AHCYL1 (Adenosylhomocysteinase like 1), Equus caballus

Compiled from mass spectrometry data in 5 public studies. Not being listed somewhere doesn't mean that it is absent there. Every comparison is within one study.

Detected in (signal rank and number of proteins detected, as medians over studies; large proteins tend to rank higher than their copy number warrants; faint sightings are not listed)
- uterine fluid | #240 of 360 (1 study)
- common digital extensor tendon | #1300 of 3800 (1 study)
- superficial digital flexor tendon | #1500 of 4600 (1 study)
- articular cartilage | #1500 of 3000 (1 study)
- deep digital flexor tendon | #1700 of 3900 (1 study)
- myofibroblasts | #1700 of 3200 (1 study)
- right atrium | #2800 of 4800 (1 study)
- right ventricle | #3000 of 4600 (1 study)
- left atrium | #3000 of 4500 (1 study)